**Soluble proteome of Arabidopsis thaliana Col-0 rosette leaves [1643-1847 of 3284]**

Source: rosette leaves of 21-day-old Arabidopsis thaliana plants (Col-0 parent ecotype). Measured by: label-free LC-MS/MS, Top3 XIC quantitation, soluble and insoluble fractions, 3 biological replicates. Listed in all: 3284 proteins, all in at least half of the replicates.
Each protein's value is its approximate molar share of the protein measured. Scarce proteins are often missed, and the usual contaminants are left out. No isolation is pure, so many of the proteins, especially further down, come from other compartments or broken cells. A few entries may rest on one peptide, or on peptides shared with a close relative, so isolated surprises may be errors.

Protein EARLY-RESPONSIVE TO DEHYDRATION 7, chloroplastic (ERD7) [O48832]	19 ppm, known location: plastid and chloroplast
Probable transcription factor At1g61730 (At1g61730) [Q9SYA9]	19 ppm
Carboxyl-terminal-processing peptidase 2, chloroplastic (CTPA2) [O23614]	19 ppm, known location: plastid and chloroplast
Protein LOW PSII ACCUMULATION 1, chloroplastic (LPA1) [Q9SRY4]	19 ppm, known location: plastid and chloroplast
Protein RER1B (RER1B) [O48671]	19 ppm, known location: membrane
3-ketoacyl-CoA synthase 10 (FDH) [Q570B4]	19 ppm, known location: endoplasmic reticulum
Serine/threonine-protein phosphatase PP2A-4 catalytic subunit (PP2A4) [P48578]	19 ppm, known location: cytoplasm
ATP-citrate synthase beta chain protein 2 (ACLB-2) [Q9FGX1]	19 ppm, known location: cytoplasm and cytosol
Cytochrome c1 1, heme protein, mitochondrial (CYC1-1) [Q9LK29]	19 ppm, known location: mitochondrion
Urease accessory protein G (UREG) [O64700]	18 ppm
Cytochrome b561 and DOMON domain-containing protein At4g12980 (At4g12980) [Q9SV71]	18 ppm, known location: membrane
Protein-tyrosine-phosphatase PTP1 (PTP1) [O82656]	18 ppm, known location: cytoplasm and cytosol
Developmentally-regulated G-protein 3 (DRG3) [Q9SVA6]	18 ppm
Cold shock domain-containing protein 3 (CSP3) [Q94C69]	18 ppm, known location: nucleus and cytoplasm
Mannose-1-phosphate guanylyltransferase 1 (CYT1) [O22287]	18 ppm, known location: cytoplasm and nucleus
Dihydroorotate dehydrogenase (quinone), mitochondrial (PYRD) [P32746]	18 ppm, known location: mitochondrion
Beta-glucosidase 23 (BGLU23) [Q9SR37]	18 ppm, known location: endoplasmic reticulum
Glutathione S-transferase U27 (GSTU27) [Q9LZG7]	18 ppm, known location: cytoplasm and cytosol
Clathrin interactor EPSIN 2 (EPSIN2) [Q67YI9]	18 ppm, known location: Golgi and cytoplasmic vesicle
Thioredoxin H5 (TRX5) [Q39241]	18 ppm, known location: cytoplasm
Probable cytochrome c oxidase subunit 5C-1 (At2g47380) [O22912]	18 ppm, known location: mitochondrion
Tropinone reductase homolog At1g07440 (At1g07440) [P0DKI3]	18 ppm
Cell division cycle 5-like protein (CDC5) [P92948]	18 ppm, known location: nucleus
Thiosulfate/3-mercaptopyruvate sulfurtransferase 2 (STR2) [Q24JL3]	18 ppm, known location: cytoplasm
Inosine-5'-monophosphate dehydrogenase 2 (At1g16350) [Q9SA34]	18 ppm, known location: cytoplasm
Uncharacterized protein At2g23090 (At2g23090) [O64818]	18 ppm
Fumarate hydratase 2 (FUM2) [Q9FI53]	18 ppm, known location: cytoplasm and cytosol
Protein PLASTID TRANSCRIPTIONALLY ACTIVE 10 (PTAC10) [F4JF21]	18 ppm, known location: plastid and chloroplast
Thiohydroximate-O-sulfate sulfur/sulfate-lyase (nitrile-forming) NSP1 (NSP1) [Q9SDM9]	18 ppm
Probable methyltransferase PMT8 (At1g04430) [Q940J9]	18 ppm, known location: Golgi
Succinate dehydrogenase subunit 6, mitochondrial (SDH6) [Q941A6]	18 ppm, known location: mitochondrion
Cyclin-dependent kinase A-1 (CDKA-1) [P24100]	18 ppm, known location: cytoplasm and nucleus
UDP-sugar pyrophosphorylase (USP) [Q9C5I1]	18 ppm
Signal peptidase complex subunit 2 (At2g39960) [P58684]	18 ppm, known location: endoplasmic reticulum
Ubiquitin-conjugating enzyme E2 variant 1C (UEV1C) [Q9SJ44]	18 ppm
Protein disulfide-isomerase 5-2 (PDIL5-2) [Q94F09]	18 ppm, known location: membrane
NADPH--cytochrome P450 reductase 2 (ATR2) [Q9SUM3]	18 ppm, known location: endoplasmic reticulum
Pantothenate kinase 2 (PANK2) [Q8L5Y9]	18 ppm
Biotin synthase, mitochondrial (BIO2) [P54967]	18 ppm, known location: mitochondrion
1-acyl-sn-glycerol-3-phosphate acyltransferase 2 (LPAT2) [Q8LG50]	17 ppm, known location: endoplasmic reticulum
D-amino-acid transaminase, chloroplastic (DAAT) [Q8L493]	17 ppm, known location: plastid and chloroplast
LRR receptor-like serine/threonine-protein kinase RGI2 (RGI2) [C0LGV1]	17 ppm, known location: membrane
Preprotein translocase subunit SCY1, chloroplastic (SCY1) [Q38885]	17 ppm, known location: plastid and chloroplast
12-oxophytodienoate reductase 3 (OPR3) [Q9FUP0]	17 ppm, known location: peroxisome
DEAD-box ATP-dependent RNA helicase 26 (RH26) [Q9FNM7]	17 ppm
Cytochrome P450 71B7 (CYP71B7) [Q96514]	17 ppm, known location: membrane
Serine--tRNA ligase, chloroplastic/mitochondrial (OVA7) [Q8RWT8]	17 ppm, known location: plastid and chloroplast
[Fructose-bisphosphate aldolase]-lysine N-methyltransferase, chloroplastic (LSMT-L) [Q9XI84]	17 ppm, known location: plastid and chloroplast
Lectin-like protein LEC (LEC) [Q9LJR2]	17 ppm, known location: secreted and extracellular space
Vacuolar-sorting receptor 4 (VSR4) [Q56ZQ3]	17 ppm, known location: membrane and Golgi
PLASMODESMATA CALLOSE-BINDING PROTEIN 4 (PDCB4) [Q93V72]	17 ppm, known location: cell membrane and cell junction
Large ribosomal subunit protein P3z (RPP3A) [Q9SVZ6]	17 ppm
Peroxisomal membrane protein PEX14 (PEX14) [Q9FXT6]	17 ppm, known location: peroxisome
Single-stranded DNA-binding protein WHY3, chloroplastic (WHY3) [Q66GR6]	17 ppm, known location: plastid and chloroplast
Lectin-like protein (LLP) [Q9LZF5]	17 ppm, known location: secreted and extracellular space
Beta carbonic anhydrase 5, chloroplastic (BCA5) [Q94CE3]	17 ppm, known location: plastid and chloroplast
Probable histone H2A variant 3 (At1g52740) [Q9C944]	17 ppm, known location: nucleus and chromosome
Fructokinase-like 1, chloroplastic (FLN1) [Q9M394]	17 ppm, known location: plastid and chloroplast
Cytidine deaminase 1 (CDA1) [O65896]	17 ppm
Tyrosine aminotransferase (TAT) [Q9LVY1]	17 ppm
Peptidyl-prolyl cis-trans isomerase CYP20-1 (CYP20-1) [Q9SP02]	17 ppm, known location: endoplasmic reticulum and secreted
Aminopeptidase P2 (APP2) [Q8RY11]	17 ppm, known location: plastid and chloroplast
Mitochondrial pyruvate carrier 4 (MPC4) [O49636]	17 ppm, known location: mitochondrion
Multiple organellar RNA editing factor 9, chloroplastic (MORF9) [Q9LPZ1]	17 ppm, known location: plastid and chloroplast
Peroxidase 31 (PER31) [Q9LHA7]	17 ppm, known location: secreted
2-isopropylmalate synthase 1, chloroplastic (IPMS1) [Q9LPR4]	17 ppm, known location: plastid and chloroplast
2-dehydro-3-deoxyphosphooctonate aldolase 1 (KDSA1) [Q9AV97]	17 ppm, known location: cytoplasm
Glutamine--tRNA ligase, cytoplasmic (OVA9) [Q8W4F3]	17 ppm, known location: cytoplasm and cytosol
Probable glucan 1,3-alpha-glucosidase (PSL5) [Q9FN05]	17 ppm, known location: endoplasmic reticulum
NADPH--cytochrome P450 reductase 1 (ATR1) [Q9SB48]	17 ppm, known location: endoplasmic reticulum
Proline iminopeptidase (PIP) [P93732]	17 ppm, known location: cytoplasm
Importin beta-like SAD2 homolog (At3g59020) [F4J738]	17 ppm, known location: cytoplasm and nucleus
Proteasome subunit alpha type-7-A (PAD1) [P30186]	17 ppm, known location: cytoplasm and nucleus
IAA-amino acid hydrolase ILR1-like 1 (ILL1) [P54969]	17 ppm, known location: endoplasmic reticulum
Tetrapyrrole-binding protein, chloroplastic (GUN4) [Q9LX31]	17 ppm, known location: plastid and chloroplast
Glutamyl-tRNA reductase 1, chloroplastic (HEMA1) [P42804]	17 ppm, known location: plastid and chloroplast
UDP-glucuronate 4-epimerase 6 (GAE6) [Q9LIS3]	17 ppm, known location: Golgi
protein SLOW GREEN 1, chloroplastic (SG1) [Q9LS48]	17 ppm, known location: plastid and chloroplast
Jacalin-related lectin 35 (JAL35) [O04309]	17 ppm
Glucan endo-1,3-beta-glucosidase 4 (At3g13560) [Q94CD8]	17 ppm, known location: cell membrane
NADH dehydrogenase [ubiquinone] 1 beta subcomplex subunit 3-B (At1g14450) [Q9M9R9]	16 ppm, known location: mitochondrion
Protein TAB2 homolog, chloroplastic (ATAB2) [Q9SFB3]	16 ppm, known location: plastid and chloroplast
Large ribosomal subunit protein P3y (RPP3B) [Q9LVC9]	16 ppm
Vesicle-associated protein 1-1 (PVA11) [Q8VZ95]	16 ppm, known location: endoplasmic reticulum and protein storage vacuole membrane
Syntaxin-121 (SYP121) [Q9ZSD4]	16 ppm, known location: cell membrane and Golgi
Mevalonate kinase (At5g27450) [P46086]	16 ppm, known location: cytoplasm
Glutaredoxin-C1 (GRXC1) [Q8L8T2]	16 ppm, known location: cytoplasm
Mitochondrial adenine nucleotide transporter ADNT1 (ADNT1) [O04619]	16 ppm, known location: mitochondrion
Ras-related protein RABD2a (RABD2A) [P28188]	16 ppm, known location: Golgi
Subtilisin-like protease SBT1.6 (SBT1.6) [O49607]	16 ppm
Protein DJ-1 homolog B (DJ1B) [Q9MAH3]	16 ppm, known location: plastid and chloroplast
Catalase-1 (CAT1) [Q96528]	16 ppm, known location: cytoplasm
Prohibitin-1, mitochondrial (PHB1) [O49460]	16 ppm, known location: mitochondrion
Inositol-tetrakisphosphate 1-kinase 1 (ITPK1) [Q9SBA5]	16 ppm
Endoglucanase 25 (KOR) [Q38890]	16 ppm, known location: cell membrane
Nuclear pore complex protein NUP50A (NUP50A) [Q9C829]	16 ppm, known location: nucleus and nucleoplasm
Multiprotein-bridging factor 1a (MBF1A) [Q9SJI8]	16 ppm, seen in 2 of 3, known location: nucleus and nucleolus
Soluble inorganic pyrophosphatase 1 (PPA1) [Q93V56]	16 ppm, known location: cytoplasm
NADH dehydrogenase [ubiquinone] iron-sulfur protein 5-A (At2g47690) [O82238]	16 ppm, known location: mitochondrion
NADH dehydrogenase [ubiquinone] iron-sulfur protein 6, mitochondrial (At3g03070) [Q9M9M6]	16 ppm, known location: mitochondrion
Putative DNA-binding protein At1g48610 (At1g48610) [Q94AD1]	16 ppm, known location: nucleus
BTB/POZ domain-containing protein SR1IP1 (SR1IP1) [Q66GP0]	16 ppm
Golgin candidate 6 (GC6) [B0F9L4]	16 ppm, known location: Golgi
Aquaporin PIP1-2 (PIP1-2) [Q06611]	16 ppm, known location: cell membrane
Histidine biosynthesis bifunctional protein hisIE, chloroplastic (HISN2) [O82768]	16 ppm, known location: plastid and chloroplast
NADPH-dependent thioredoxin reductase 3 (NTRC) [O22229]	16 ppm, known location: plastid and chloroplast
High mobility group B protein 4 (HMGB4) [Q42344]	16 ppm, known location: nucleus and cytoplasm
Photosystem I chlorophyll a/b-binding protein 5, chloroplastic (LHCA5) [Q9C639]	16 ppm, known location: plastid and chloroplast
Sucrose nonfermenting 4-like protein (SNF4) [Q944A6]	16 ppm, known location: nucleus and cytoplasm
NifU-like protein 1, chloroplastic (NIFU1) [Q93W77]	16 ppm, known location: plastid and chloroplast
ATP-sulfurylase 3, chloroplastic (APS3) [O23324]	16 ppm, known location: plastid and chloroplast
Cysteine--tRNA ligase, chloroplastic/mitochondrial (SYCO) [F4IPY2]	16 ppm, known location: plastid and chloroplast
26S proteasome regulatory subunit S10B homolog B (RPT4B) [Q9MAK9]	16 ppm, known location: cytoplasm and nucleus
Phosphoinositide phospholipase C 2 (PLC2) [Q39033]	16 ppm, known location: cell membrane
Stearoyl-[acyl-carrier-protein] 9-desaturase 5, chloroplastic (S-ACP-DES5) [Q9M879]	16 ppm, known location: plastid and chloroplast
Protein transport protein Sec61 subunit gamma-1 (SEC61G1) [P0DI74]	16 ppm, known location: endoplasmic reticulum
Naringenin,2-oxoglutarate 3-dioxygenase (F3H) [Q9S818]	16 ppm
Calcium/calmodulin-regulated receptor-like kinase 1 (CRLK1) [Q9FIU5]	16 ppm, known location: cell membrane and endosome membrane
Cytochrome P450 83B1 (CYP83B1) [O65782]	16 ppm, known location: membrane
Enoyl-CoA delta isomerase 2, peroxisomal (ECI2) [O23299]	16 ppm, known location: peroxisome
Oxaloacetate tautomerase FAHD1, mitochondrial (FAHD1) [Q93ZE5]	15 ppm, known location: mitochondrion
Cytochrome c oxidase subunit 6a, mitochondrial (COX6A) [Q9T070]	15 ppm, known location: mitochondrion
CLIP-associated protein (CLASP) [Q8RWY6]	15 ppm, known location: cytoplasm and cytoskeleton
Outer envelope pore protein 24B, chloroplastic (OEP24B) [Q8H0Y1]	15 ppm, known location: plastid and etioplast membrane
Cytochrome P450 98A3 (CYP98A3) [O22203]	15 ppm, known location: membrane
Syntaxin-22 (SYP22) [P93654]	15 ppm, known location: prevacuolar compartment membrane and vacuole
Probable alpha,alpha-trehalose-phosphate synthase [UDP-forming] 7 (TPS7) [Q9LMI0]	15 ppm
Probable inactive ATP-dependent zinc metalloprotease FTSHI 5, chloroplastic (FTSHI5) [F4J3N2]	15 ppm, known location: plastid and chloroplast
Superoxide dismutase [Fe] 3, chloroplastic (FSD3) [Q9FMX0]	15 ppm, known location: plastid and chloroplast
Eukaryotic translation initiation factor isoform 4E (EIF(ISO)4E) [O04663]	15 ppm
Probable ribosome-binding factor A, chloroplastic (At4g34730) [O65693]	15 ppm, known location: plastid and chloroplast
Pentatricopeptide repeat-containing protein At2g41080 (PCMP-H29) [Q8S9M4]	15 ppm
Peptide chain release factor PrfB1, chloroplastic (PRFB1) [Q9LVY0]	15 ppm, known location: plastid and chloroplast
Small ribosomal subunit protein uS7z (RPS5A) [Q9ZUT9]	15 ppm
Probable 2-carboxy-D-arabinitol-1-phosphatase (At5g22620) [Q9FNJ9]	15 ppm, known location: plastid and chloroplast
Dynamin-related protein 3B (DRP3B) [Q8LFT2]	15 ppm, known location: mitochondrion and peroxisome
Probable inactive receptor kinase RLK902 (RLK902) [Q9LVI6]	15 ppm, known location: cell membrane
Very-long-chain 3-oxoacyl-CoA reductase 1 (KCR1) [Q8L9C4]	15 ppm, known location: endoplasmic reticulum
Hypersensitive-induced response protein 2 (HIR2) [Q9CAR7]	15 ppm, known location: cell membrane
Thioredoxin-like protein CITRX, chloroplastic (CITRX) [Q9M7X9]	15 ppm, known location: plastid and chloroplast
DEAD-box ATP-dependent RNA helicase 37 (RH37) [Q84W89]	15 ppm
AP-4 complex subunit epsilon (At1g31730) [Q8L7A9]	15 ppm, known location: Golgi and membrane
UDP-glycosyltransferase 72B1 (UGT72B1) [Q9M156]	15 ppm
Alpha-mannosidase At3g26720 (At3g26720) [P94078]	15 ppm
Probable NADH dehydrogenase [ubiquinone] 1 alpha subcomplex subunit 12 (At3g03100) [Q9M9M9]	15 ppm, known location: mitochondrion
Ribonuclease III domain-containing protein RNC1, chloroplastic (RNC1) [Q9SZV0]	15 ppm, known location: plastid and chloroplast
Small ubiquitin-related modifier 1 (SUMO1) [P55852]	15 ppm, known location: nucleus and cytoplasm
Beta-galactosidase 9 (BGAL9) [Q9SCV3]	15 ppm, known location: secreted and extracellular space
Eukaryotic translation initiation factor 6-2 (EIF6-2) [Q9M060]	15 ppm, known location: cytoplasm and nucleus
Glucosidase 2 subunit beta (PSL4) [Q9FM96]	15 ppm, known location: endoplasmic reticulum
Large ribosomal subunit protein P1z (RPP1B) [O23095]	15 ppm
Calcium-transporting ATPase 4, plasma membrane-type (ACA4) [O22218]	15 ppm, known location: vacuole
Myosin-17 (XI-K) [F4K5J1]	14 ppm, known location: cytoplasm
Mitogen-activated protein kinase 4 (MPK4) [Q39024]	14 ppm, known location: cytoplasm and nucleus
Acyl-coenzyme A oxidase 3, peroxisomal (ACX3) [P0CZ23]	14 ppm, known location: peroxisome
Peptidyl-prolyl cis-trans isomerase CYP19-4 (CYP19-4) [Q8LDP4]	14 ppm, known location: cytoplasm and membrane
ATPase family AAA domain-containing protein FIGL1 (FIGL1) [F4JEX5]	14 ppm, known location: nucleus
Probable 3-beta-hydroxysteroid-Delta(8),Delta(7)-isomerase (At1g20050) [O48962]	14 ppm, known location: endoplasmic reticulum
Cysteine desulfurase, mitochondrial (NIFS1) [O49543]	14 ppm, known location: mitochondrion
Transmembrane 9 superfamily member 2 (TMN2) [Q940S0]	14 ppm, known location: endosome membrane and Golgi
Non-specific lipid transfer protein GPI-anchored 31 (LTPG31) [Q8VYI9]	14 ppm, known location: cell membrane
Photosynthetic NDH subunit of subcomplex B 3, chloroplastic (PNSB3) [Q9LU21]	14 ppm, known location: plastid and chloroplast
Eukaryotic translation initiation factor 4E-1 (EIF4E1) [O23252]	14 ppm, known location: nucleus and cytoplasm
AIG2-like protein B (AIG2LB) [Q9FIX1]	14 ppm, known location: cell membrane
Hypersensitive-induced response protein 3 (HIR3) [Q9SRH6]	14 ppm, known location: cell membrane
Large ribosomal subunit protein eL20w (RPL18AD) [Q8L7K0]	14 ppm
Pentatricopeptide repeat-containing protein At1g74850, chloroplastic (PTAC2) [Q9S7Q2]	14 ppm, known location: plastid and chloroplast
Succinate dehydrogenase subunit 7B, mitochondrial (SDH7B) [Q3E870]	14 ppm, known location: mitochondrion
GDSL esterase/lipase At5g45950 (At5g45950) [Q9FJ41]	14 ppm, known location: secreted
Dihydropyrimidine dehydrogenase (NADP(+)), chloroplastic (PYD1) [Q9LVI9]	14 ppm, known location: plastid and chloroplast
SUMO-conjugating enzyme UBC9 (UBC9) [P35132]	14 ppm
H/ACA ribonucleoprotein complex subunit 3-like protein (At2g20490) [Q93XX8]	14 ppm, known location: nucleus and nucleolus
Small ribosomal subunit protein eS26z (RPS26B) [Q8LPJ7]	14 ppm
Anthranilate synthase alpha subunit 1, chloroplastic (ASA1) [P32068]	14 ppm, known location: plastid and chloroplast
UDP-N-acetylmuramoyl-L-alanyl-D-glutamate--2,6-diaminopimelate ligase MurE homolog, chloroplastic (MURE) [F4I3P9]	14 ppm, known location: plastid and chloroplast
ER membrane protein complex subunit 8/9 homolog (EMB2731) [Q9FG71]	14 ppm
Splicing factor U2af large subunit A (U2AF65A) [O23212]	14 ppm, known location: nucleus
Glyceraldehyde-3-phosphate dehydrogenase GAPC1, cytosolic (GAPC1) [P25858]	14 ppm, known location: cytoplasm and nucleus
Protein LURP-one-related 15 (At5g01750) [Q9LZX1]	14 ppm
Protein TIC 20-II, chloroplastic (TIC20-II) [O82251]	14 ppm, known location: plastid and chloroplast
Protein RETICULATA, chloroplastic (RE) [B9DFK5]	14 ppm, known location: plastid and chloroplast
LysM domain-containing GPI-anchored protein 2 (LYM2) [O23006]	14 ppm, known location: cell membrane
Lysine--tRNA ligase, chloroplastic/mitochondrial (OVA5) [Q9LJE2]	14 ppm, known location: plastid and chloroplast
Ubiquitin carboxyl-terminal hydrolase 3 (UCH3) [Q8GWE1]	14 ppm
Ras-related protein RABG3f (RABG3F) [Q9LS94]	14 ppm, known location: endosome membrane and vacuole
Elongation factor 1-delta 2 (At2g18110) [Q9SI20]	14 ppm
Plant UBX domain-containing protein 8 (PUX8) [F4JPR7]	14 ppm
Adenine phosphoribosyltransferase 3 (APT3) [Q9SUW2]	14 ppm, known location: cytoplasm
Probable carboxylesterase 7 (CXE7) [Q9ZQ91]	14 ppm
Tubulin beta-7 chain (TUBB7) [P29515]	14 ppm, known location: cytoplasm and cytoskeleton
Putative 4-hydroxy-4-methyl-2-oxoglutarate aldolase 2 (At5g16450) [Q9FFE0]	14 ppm
ATP-dependent zinc metalloprotease FTSH 12, chloroplastic (FTSH12) [Q9SAJ3]	14 ppm, known location: plastid and chloroplast
PRA1 family protein B4 (PRA1B4) [O80915]	14 ppm, known location: endosome membrane
Probable ADP-ribosylation factor GTPase-activating protein AGD9 (AGD9) [Q9FIQ0]	14 ppm
VAMP-like protein YKT61 (YKT61) [Q9ZRD6]	14 ppm, known location: cell membrane
D-ribulose kinase (XK1) [Q8L794]	14 ppm, known location: plastid and chloroplast
Flavin mononucleotide hydrolase 1, chloroplatic (FHY1) [Q84VZ1]	14 ppm, known location: plastid and chloroplast
Dolichyl-diphosphooligosaccharide--protein glycosyltransferase subunit 1A (OST1A) [Q9SFX3]	14 ppm, known location: endoplasmic reticulum
Glycylpeptide N-tetradecanoyltransferase 1 (NMT1) [Q9LTR9]	14 ppm, known location: cytoplasm
Glucan endo-1,3-beta-glucosidase, acidic isoform (BG2) [P33157]	14 ppm, known location: endoplasmic reticulum and secreted
PYK10-binding protein 1 (PBP1) [O04314]	13 ppm, known location: cytoplasm
Small ribosomal subunit protein eS26y (RPS26A) [P49206]	13 ppm
Mitochondrial uncoupling protein 5 (PUMP5) [Q9SJY5]	13 ppm, known location: mitochondrion
Nucleosome assembly protein 1;3 (NAP1;3) [Q94K07]	13 ppm, known location: nucleus and cytoplasm
Photosystem II reaction center PSB28 protein, chloroplastic (PSB28) [Q8W0Y8]	13 ppm, known location: plastid and chloroplast